Danio rerio pnkp (Bifunctional polynucleotide phosphatase/kinase) [A0A0R4IRS4]

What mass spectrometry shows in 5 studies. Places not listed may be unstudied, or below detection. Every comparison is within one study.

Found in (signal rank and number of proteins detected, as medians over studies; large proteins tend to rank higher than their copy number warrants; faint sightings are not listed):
  PAC2 cells: rank 2600 of 6400 (1 study)
  liver: rank 2700 of 5200 (1 study)
  sperm: rank 2700 of 4700 (1 study)
  embryo: rank 2600 of 3800 (1 study)
  larval trunk: rank 3800 of 6800 (1 study)

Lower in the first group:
  day 28 (late stationary phase) vs day 4 (early exponential phase) — zebrafish PAC2 embryonic cell line cultured cells — 1.6x (n=3)